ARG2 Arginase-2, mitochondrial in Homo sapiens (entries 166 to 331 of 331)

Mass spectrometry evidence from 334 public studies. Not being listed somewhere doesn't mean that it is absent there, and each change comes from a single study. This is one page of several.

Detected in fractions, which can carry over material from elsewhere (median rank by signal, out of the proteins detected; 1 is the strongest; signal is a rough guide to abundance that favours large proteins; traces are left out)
• LNCaP cells, extracellular vesicles — rank 1000 of 3800 (1 study)
• induced pluripotent stem cells, mitochondria-enriched membranes — rank 960 of 3300 (1 study)
• HEK293F cells, cytoplasm — rank 1400 of 5700 (1 study)

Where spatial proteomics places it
• mitochondrion — Flp-In 293 cells, MRC-5 cells, fibroblasts, HEK293 cells, iNeurons

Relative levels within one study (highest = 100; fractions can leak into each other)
• prostate cancer cell lines 100, bone cancer cell lines 38, endometrium cancer cell lines 23, upper aerodigestive tract cancer cell lines 19, down to kidney cancer cell lines 3
• HCC1937 cells 100, BT-549 cells 78, HCC70 cells 55, HCC1187 cells 54, down to MCF7 cells 27
• T47D cells 100, HCC38 cells 75, BT-20 cells 52, HCC1143 cells 50, down to MCF7 cells 34
• MDA-MB-468 cells 100, HCC2157 cells 77, MDA-MB-453 cells 70, HCC1937 cells 60, down to SUM185PE cells 36
• embryoid bodies 100, induced pluripotent stem cells 90, foreskin fibroblasts 14
• induced pluripotent stem cells 100, RKO cells 21, HT-29 cells 10
• embryonic stem cells 100, embryoid bodies 73, foreskin fibroblasts 47
• embryonic stem cells 100, embryoid bodies 56, foreskin fibroblasts 44
• TANOUE cells 100, A3 cells 77, CCRF-HSB-2 cells 49, MOLT-17 cells 31, down to RPMI-8402 cells 4
• COR-L24 cells 100, TT cells 56, KYSE-270 cells 2, SU.86.86 cells 2
• induced pluripotent stem cells 100, iPSC-derived endothelial cells 5
• HEK293T cells 100, CAL-33 cells 23, Jurkat cells 20, SK-N-AS cells 20
• Huh7 cells 100, HLF cells 45, HuH-6 cells 45, PH5CH hepatocytes 37, down to HLE cells 5
• BLM cells 100, NCI-H1975 cells 65, K562 cells 47, SK-MEL-2 cells 38, down to A431 cells 6
• LNCaP cells 100, HepG2 cells 34, HEK293 cells 14, U2OS cells 10, down to GAMG cells 1
• Huh7 cells 100, PH5CM-LTb1 cells 67, PH5CH-LTm cells 54, HLF cells 45, down to HLE cells 5
• fractions of neural stem cells: whole 100, cytosol 94, nucleus 31

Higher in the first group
• 22Rv1 prostate cancer cells vs benign RWPE-1 cells, both in MEM, in human 22Rv1 prostate cancer cells vs human RWPE-1 benign prostate epithelial cells: 5.2x (n=3)
• BRAF-inhibitor-resistant A375R vs parental A375, both DMSO-treated, in BRAF-inhibitor-resistant human A375R melanoma cells selected with PLX4032 vs human A375 melanoma cells: 1.6x (n=4)
• 3D culture vs 2D culture, in human C3A hepatocellular carcinoma cells: 6.7x (n=3)
• alpha variant SARS-CoV-2 (7 days) vs not infected, in human Calu-3 lung adenocarcinoma cells: 1.3x (n=3)
• 1% O2 for 24 h then 24 h normoxia vs healthy normoxia, in choroid plexus organoids grown from a human stem cell line: 2.1x (n=9)
• neurons vs neural progenitor cells, in cortical neurons differentiated from human induced pluripotent stem cells vs neural progenitor cells differentiated from human induced pluripotent stem cells: quantified only in Neurons (n=6)
• cortical organoids (BrainPhys medium) vs undifferentiated iPSCs, in 10-week cortical organoids differentiated from human induced pluripotent stem cells vs human induced pluripotent stem cells (UCLiOO017-A-1 line): 4.3x (n=3)
• Torin plus CK2 inhibitor vs Torin alone, in cultured human cells (FamC set): 1.6x (n=4)
• cysteine vs untreated, in human cultured cells: 1.7x (n=3)
• 14 days of differentiation (PBS) vs undifferentiated, in human neural stem cells differentiated in culture for 14 days vs human neural stem cells in culture: 1.8x (n=3)
• polychromatophilic stage vs late basophilic stage, in FACS-sorted erythroid cells from in vitro differentiation of human CD34+ hematopoietic stem and progenitor cells: 12x (n=4)
• orthochromatic stage vs polychromatophilic stage, in FACS-sorted erythroid cells from in vitro differentiation of human CD34+ hematopoietic stem and progenitor cells: 3.9x (n=4)
• 5 µM FRB44 vs untreated, in patient-derived GNS166 glioma stem cells cultured as adherent neural stem cell cultures: 3.1x (n=4)
• 5 µM FRB56 vs untreated, in patient-derived GNS166 glioma stem cells cultured as adherent neural stem cell cultures: 4.4x (n=4)
• BRG1 knockout after 8 months vs early time point, in human HCT116 colorectal cancer cells: 1.9x (n=2)
• Barth syndrome vs non-failing donors, in left ventricular heart tissue of humans: quantified only in Barth syndrome (n=13)
• E326K GCase overexpression vs empty vector, in human Flp-In T-REx HEK293 cells inducibly expressing V5-FLAG-tagged GCase or empty vector: 1.6x (n=2)
• COX6B1 knockout vs wild type, in human HEK293 cells: 2x (n=3)
• ATP5F1B knockout vs wild type, in human HEK293 cells: 2.3x (n=3)
• ATPAF1, ATPAF2 and FMC1 triple knockout vs wild type, in mitoplasts from human HEK293 cells: 1.5x (n=2)
• chronic heat stress 39 °C for 4 days vs 37 °C, wild type, in human HEK293T cells: 1.9x (n=3)
• DMAC1 knockout vs wild type, in human HEK293T cells: 2.3x (n=3)
• NDUFA8 knockout vs wild type, in human HEK293T cells: 2x (n=3)
• NDUFB3 knockout vs wild type, in human HEK293T cells: 1.5x (n=3)
• NDUFB10 knockout vs wild type, in human HEK293T cells: 1.7x (n=3)
• TIMMDC1 knockout vs wild type, in human HEK293T cells: 2.3x (n=3)
• 14 days on 2D polystyrene vs day 0, in CD34-positive hematopoietic stem cells from mobilized peripheral blood of healthy donors, expanded in vitro: 3.1x (n=4)
• 14 days on 3D PDMS scaffolds vs day 0, in CD34-positive hematopoietic stem cells from mobilized peripheral blood of healthy donors, expanded in vitro: 3.4x (n=4)
• RSL3 vs vehicle (DMSO), in human HT-1080 fibrosarcoma cells: 1.4x (n=3)
• dengue virus 2 infection vs mock, in empty-vector control cells, in human Huh7.5 hepatoma cells transduced with lentivirus: 4.1x (n=5)
• day 7 vs day 0 of differentiation, in human imBMEP-A immortalized bone marrow erythroid progenitor cells: 3.2x (n=8)
• iPSC 201B7 vs parental dermal fibroblasts, in human induced pluripotent stem cells 201B7 vs human dermal fibroblasts HDF1388 in culture: quantified only in iPSC (n=3)
• 1000 nM PTN vs untreated, in human iPSC-derived microglia-like cells: 1.7x (n=4)
• day 10 of neuronal differentiation vs undifferentiated iPSCs, in human KOLF2.1J iPSCs differentiated into neurons in culture: 1.6x (n=5)
• day 14 of neuronal differentiation vs undifferentiated iPSCs, in human KOLF2.1J iPSCs differentiated into neurons in culture: 1.8x (n=5)
• day 21 of neuronal differentiation vs undifferentiated iPSCs, in human KOLF2.1J iPSCs differentiated into neurons in culture: 1.7x (n=5)
• day 28 of neuronal differentiation vs undifferentiated iPSCs, in human KOLF2.1J iPSCs differentiated into neurons in culture: 1.8x (n=5)
• day 5 vs day 0 of doxycycline-induced NGN3 differentiation, in human NGN3-inducible iPSC-derived neurons (NGN3m line) differentiated in culture: 1.7x (n=3)
• apical-out suspension culture vs Matrigel culture, both in differentiation medium for 6 days, in human jejunal enteroids derived from adult stem cells: 9.3x (n=4)
• erdafitinib-resistant vs parental, in human JMSU1 bladder cancer cells: 2x (n=3)
• PMA vs untreated, in SNORD98-inactivated cells, in human K562 cells with SNORD98 gene inactivated: 50x (n=4)
• PMA vs untreated, in SNORD91A-inactivated cells, in human K562 cells with SNORD91A gene inactivated: 21x (n=4)
• CDS2 knockout vs control sgRNA, in human K562 leukemia cells: 1.5x (n=4)
• imatinib-resistant ImR vs parental K562, both drug-free, in human K562 chronic myeloid leukemia cells and their imatinib-resistant derivative ImR: 1.7x (n=4)
• 10-fold excess cysteine vs complete medium (24 h), in human K562 cells: 1.8x (n=4)
• bicalutamide-resistant vs parental, in human LNCaP prostate cancer cells grown in 2D culture: 3x (n=3)
• bicalutamide-resistant vs parental, in human LNCaP prostate cancer cells grown as 3D organoids in matrix: 2.3x (n=4)
• LNCaP prostate cancer cells vs benign RWPE-1 cells, both in MEM, in human LNCaP prostate cancer cells vs human RWPE-1 benign prostate epithelial cells: 46x (n=3)
• 10 nM R1881 vs ethanol vehicle, in human LNCaP cells grown in charcoal-stripped serum medium: 2.6x (n=3)
• day 15 of differentiation vs day 0, wild type, in human LUHMES cells differentiated towards neurons in culture: 2.4x (n=3)
• large cell neuroendocrine carcinoma vs adenocarcinoma, in early-stage non-small cell lung cancer tumours: 1.7x (n=10)
• coculture with M1B26 cells (bulk red cells) vs MCF10A cells alone, in FACS-sorted red-labelled human MCF10A breast epithelial cells: 1.6x (n=5)
• compound T (48 h) vs DMSO, in human NCI-H660 cells: 1.5x (n=3)
• RMC-7977 (168 h) vs DMSO, in human PANC-1 pancreatic cancer cells: 2.7x (n=3)
• JWJ-01-306 (5 days) vs DMSO, in human pancreatic ductal adenocarcinoma cells: 3.2x (n=3)
• sotorasib plus JWJ-01-306 vs sotorasib alone (5 days), in human pancreatic ductal adenocarcinoma cells: 1.9x (n=3)
• 500 nM brequinar (24 h) vs DMSO, in human PaTu-8988T pancreatic cancer cells: 1.6x (n=3)
• 5 uM brequinar (24 h) vs DMSO, in human PaTu-8988T pancreatic cancer cells: 2.4x (n=3)
• compound T (48 h) vs DMSO, in human PC3 cells: 2.7x (n=3)
• β-boswellic acid (50 µM, 48 h) vs untreated, in human PC-3 prostate cancer cells: 3.7x (n=3)
• 12 h after enzymatic dissociation vs undissociated monolayer, in human induced pluripotent stem cell-derived retinal pigment epithelium monolayers: 1.3x (n=3)
• 10 µM TBBPA vs DMSO (8 days), in in vitro differentiated human SGBS adipocytes: quantified only in TBBPA 10 µM 8d (n=4)
• 10 µM TCBPA vs DMSO (8 days), in in vitro differentiated human SGBS adipocytes: quantified only in TCBPA 10 µM 8d (n=4)
• differentiated vs undifferentiated, wild type, in human SH-SY5Y neuroblastoma cells: 2.4x (n=3)
• hypoxia vs normoxia, both at pH 7.4, in human SW1222 colorectal cancer cells: 2.3x (n=3)
• hypoxia vs normoxia, both at pH 6.4, in human SW1222 colorectal cancer cells: 7x (n=3)
• chemotherapy vs DMSO, in human SW620 colorectal adenocarcinoma cells expressing HLA-A*03:01: 1.5x (n=3)
• chronic vs acute stimulation at day 8, in in vitro stimulated primary human T cells: 3.9x (n=3)
• day 60 vs day 40, in intact dorsal forebrain-enriched telencephalic organoids grown from human H9 embryonic stem cells: 1.5x (n=3)
• day 90 vs day 60, in intact dorsal forebrain-enriched telencephalic organoids grown from human H9 embryonic stem cells: 1.3x (n=3)
• CPSF6 knockdown vs non-silencing control, both at 37 °C, in human U-2 OS osteosarcoma cells: 2.6x (n=4)
• CPSF6 knockdown vs non-silencing control, both at 39 °C, in human U-2 OS osteosarcoma cells: 3.9x (n=4)
• 32 °C vs 37 °C in non-silencing control cells, in human U-2 OS osteosarcoma cells: 3x (n=4)
• etoposide-resistant WERI-ETOR vs parental WERI-RB1, in human WERI-RB1 retinoblastoma cells: 2x (n=5)

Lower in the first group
• long-term zinc treatment vs untreated, in human 22Rv1 prostate cancer cells: 2.9x (n=3)
• CR-1-31-B (10 nM, 36 h) vs DMSO, in human A375 melanoma cells: quantified only in A375 DMSO (n=4)
• SARS-CoV-2 infection (24 h) vs mock, in human A549-ACE2 cells: 1.6x (n=4)
• SARS-CoV-2 infection (24 h) vs mock, in human Calu-3 cells: 1.5x (n=3)
• day 25 vs day 0 of differentiation, in human cerebral organoids derived from stem cells: 2.1x (n=4)
• day 43 vs day 0 of differentiation, in human cerebral organoids derived from stem cells: 3x (n=4)
• day 70 vs day 0 of differentiation, in human cerebral organoids derived from stem cells: 2.7x (n=4)
• day 120 vs day 0 of differentiation, in human cerebral organoids derived from stem cells: 2.7x (n=4)
• covalent PIN1 inhibitor CL71 vs DMSO, in cultured human cells: 1.7x (n=2)
• Torin vs DMSO, in cultured human cells (FamC set): 1.3x (n=4)
• embryoid body differentiation vs undifferentiated stem cells, in embryoid bodies differentiated from human H9 embryonic stem cells vs human H9 embryonic stem cells: 1.4x (n=3)
• embryoid body differentiation vs undifferentiated stem cells, in embryoid bodies differentiated from human HS980 embryonic stem cells vs human HS980 embryonic stem cells: 1.8x (n=3)
• doxycycline-induced EWSR1-FLI1 knockdown vs untreated, in human EW-1 Ewing sarcoma cells with doxycycline-inducible EWSR1-FLI1 shRNA: 2x (n=3)
• TM9SF2 knockdown vs non-targeting shRNA control, in human H460 lung cancer cells: 1.8x (n=3)
• chloroquine vs untreated, both DDI2 knockout, in human Hap1 cells: 1.5x (n=2)
• doxycycline-induced SPG7 E409Q vs uninduced (DMSO), in human HEK cells with inducible His-tagged SPG7: 1.7x (n=5)
• miR-34a vs negative control siRNA, in human HEK293T cells: 1.5x (n=5)
• abasic-modified miR-34a vs negative control siRNA, in human HEK293T cells: 1.6x (n=5)
• cysteine-free medium vs complete medium (24 h), in human HEK293T cells: 1.6x (n=4)
• MG132 vs DMSO in complete medium, in human HEK293T cells: 2.2x (n=4)
• MLN4924 vs DMSO in complete medium, in human HEK293T cells: 1.6x (n=4)
• JMJD5 knockout vs wild type, in human HepG2 cells: 1.6x (n=3)
• induced hepatocytes vs iPSCs, both control, in induced hepatocytes differentiated from human iPSCs in culture vs human induced pluripotent stem cells: 3.7x (n=5)
• day 4 vs day 0 of neuronal differentiation, in H9 human embryonic stem cells differentiating into induced neurons by NGN2 induction: 2x (n=2)
• day 6 vs day 0 of neuronal differentiation, in H9 human embryonic stem cells differentiating into induced neurons by NGN2 induction: 3.3x (n=2)
• day 8 vs day 0 of neuronal differentiation, in H9 human embryonic stem cells differentiating into induced neurons by NGN2 induction: 3.9x (n=2)
• day 10 vs day 0 of neuronal differentiation, in H9 human embryonic stem cells differentiating into induced neurons by NGN2 induction: 5.1x (n=2)
• day 12 vs day 0 of neuronal differentiation, in H9 human embryonic stem cells differentiating into induced neurons by NGN2 induction: 6.1x (n=2)
• 9 days of differentiation vs undifferentiated iPSCs, in human iPSC-derived NGN2-induced glial-free excitatory neurons (igNeurons) differentiated from iPSCs: 1.7x (n=3)
• iPSC-derived endothelial cells (day 21) vs undifferentiated iPSCs, in human iPSC-derived endothelial cells vs human induced pluripotent stem cells: 20x (n=3)
• day 17 of differentiation vs day 0, in human induced pluripotent stem cells differentiated into keratinocytes in culture: 5.3x (n=5)
• day 3 of neuronal differentiation vs undifferentiated iPSCs, in human KOLF2.1J iPSCs differentiated into neurons in culture: 1.8x (n=5)
• H1N1 (MOI 5, 48 h) vs mock infection, in human iPSC-derived (KOLF2.1J) neurons differentiated for 21 days: 1.6x (n=3)
• H1N1 (MOI 5, 5 days) vs mock infection, in human iPSC-derived (KOLF2.1J) neurons differentiated for 21 days: 2x (n=3)
• HSV-1 (MOI 1, 5 days) vs mock infection, in human iPSC-derived (KOLF2.1J) neurons differentiated for 21 days: 2.1x (n=3)
• day 4 of differentiation vs day 0 iPSCs, in human Ff-I01 iPSCs differentiated into hepatocyte-like cells in 2D culture: 1.9x (n=2)
• day 9 of differentiation vs day 0 iPSCs, in human Ff-I01 iPSCs differentiated into hepatocyte-like cells in 2D culture: 2.4x (n=3)
• day 11 of differentiation vs day 0 iPSCs, in human Ff-I01 iPSCs differentiated into hepatocyte-like cells in 2D culture: 6.9x (n=3)
• day 13 of differentiation vs day 0 iPSCs, in human Ff-I01 iPSCs differentiated into hepatocyte-like cells in 2D culture: 9.6x (n=3); this study has 2 more such comparisons
• TGF-β1 vs untreated, in human LX-2 hepatic stellate cell line lysates: 1.9x (n=6)
• palbociclib (7 days) vs DMSO, in serum-containing medium, in human MDA-MB-231 breast cancer cells: 5.2x (n=2)
• palbociclib (7 days) vs DMSO, serum-free medium for the last 24 h, in human MDA-MB-231 breast cancer cells: 3.8x (n=3)
• radioresistant vs parental (radiosensitive), in human MDA-MB-231 triple-negative breast cancer cells: 6.1x (n=3)
• TA shRNA knockdown vs wild type (10 days), in human MKL-1 Merkel cell carcinoma cells: 1.6x (n=3)
• PMA vs untreated, in human MO3.13 oligodendroglial cell line: 1.5x (n=3)
• ONECUT2 induction with doxycycline vs uninduced, in human NCI-H510 small cell lung cancer cells with doxycycline-inducible ONECUT2: 2.1x (n=4)
• day 21 neural stem cells vs day 0 iPSCs, in 3D neural stem cell spheroids derived from human SBAD2 iPSCs by neural induction vs human SBAD2 induced pluripotent stem cells: quantified only in hiPSC D0 (n=5)
• doxycycline-induced CDS2 knockout vs DMSO vehicle, in human OMM2.5 uveal melanoma cells expressing Cas9 with a doxycycline-inducible CDS2 sgRNA: 1.6x (n=3)
• day 59 duct-like organoids vs day 13 pancreatic progenitors, in pancreatic cells differentiated in vitro from human embryonic stem cell line HUES8: 3x (n=3)
• long-term zinc treatment vs untreated, in human PC-3 prostate cancer cells: 3.2x (n=3)
• differentiation for 10 days vs undifferentiated, wild type, in human SH-SY5Y neuroblastoma cells: quantified only in WT undifferentiated (n=3)
• SW620 vs SW480 cells, in human SW620 colorectal adenocarcinoma cells vs human SW480 colorectal adenocarcinoma cells: 1.3x (n=3)
• temozolomide for 6 days vs untreated, in human U251 glioblastoma cells under continuous temozolomide treatment: 2.4x (n=5)
• temozolomide for 10 days vs untreated, in human U251 glioblastoma cells under continuous temozolomide treatment: 1.7x (n=5)
• laminar shear stress vs static, in human umbilical vein endothelial cells (HUVEC) cultured under flow or static conditions: 1.8x (n=4)
• 1 nM R1881 for 28 h vs DMSO, in human VCaP prostate cancer cells after 2 days in hormone-deprived medium: 2x (n=3)
• TA shRNA knockdown vs no knockdown, both with doxycycline for 9 days, in human WaGa Merkel cell carcinoma cells: 2.1x (n=3)
• TA shRNA knockdown vs wild type (10 days), in human WaGa Merkel cell carcinoma cells: 1.9x (n=3)

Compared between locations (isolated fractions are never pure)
• fibroblasts vs iPSCs, in Homo sapiens: 6.1x lower (n=3)
• foreskin fibroblasts vs H9 embryonic stem cells, in Homo sapiens: 2.1x lower (n=3)
• foreskin fibroblasts vs HS980 embryonic stem cells, in Homo sapiens: 2.3x lower (n=3)
• nuclear fraction vs cytoplasmic fraction, in Homo sapiens HEK293F cells: 7.7x lower (n=4)
• HT-29 cells vs iPSCs, in Homo sapiens: 10x lower (n=3)
• hiPS cells vs HEK293 cells, both carrying inducible KRAB-dCas9, in Homo sapiens: 3.3x higher (n=3)
• nucleus vs whole cell input, in human neural stem cells: 3.1x lower (n=4)
• nucleus vs cytosol, in human neural stem cells: 2.9x lower (n=4)
• hSYN1::dTomato+ neurons vs SOX2::EGFP+ progenitors at day 40, in Homo sapiens: 1.8x higher (n=3)
• hSYN1::dTomato+ neurons vs SOX2::EGFP+ progenitors at day 60, in Homo sapiens: 4.3x higher (n=3)
• hSYN1::dTomato+ neurons vs SOX2::EGFP+ progenitors at day 90, in Homo sapiens: 3.2x higher (n=3)
• hSYN1::dTomato+ neurons vs SOX2::EGFP+ progenitors at day 120, in Homo sapiens: 2.9x higher (n=3)
• RKO cells vs iPSCs, in Homo sapiens: 4.6x lower (n=3)